SH-1 – Sucrose synthase 1 in Zea mays

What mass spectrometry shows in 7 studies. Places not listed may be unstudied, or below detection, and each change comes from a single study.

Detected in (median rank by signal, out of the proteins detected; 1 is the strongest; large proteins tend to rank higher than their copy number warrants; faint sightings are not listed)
- root; no. 76 of 1000 (4 studies, 24 to 120)
- leaf; no. 220 of 1500 (1 study)
- callus; no. 360 of 1400 (1 study)
- embryo; no. 430 of 1700 (1 study)

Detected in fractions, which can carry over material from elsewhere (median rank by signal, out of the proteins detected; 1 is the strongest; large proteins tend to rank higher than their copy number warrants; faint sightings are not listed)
- root apoplast, apoplastic fluid; no. 38 of 1200 (1 study)
- leaf, depleted of abundant proteins; no. 440 of 2100 (1 study)

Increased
- callus induced from mature embryo (one month) vs mature embryo [callus induced in culture from mature zygotic embryos of maize Tuxpeño VS-535 vs mature zygotic embryos of maize Tuxpeño VS-535]: 5.5× (n=3)
- drought (10 days) vs well-watered, in inbred B73 [RuBisCO-depleted leaf extracts of maize inbred B73]: 2× (n=3)
- PEG osmotic stress vs control in sensitive line [leaves of popcorn maize seedlings of the osmotic-sensitive inbred line 1877-3]: 2.3× (n=3)

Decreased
- mature embryo vs immature embryo [mature zygotic embryos of maize Tuxpeño VS-535 vs immature zygotic embryos of maize Tuxpeño VS-535]: 2.8× (n=3)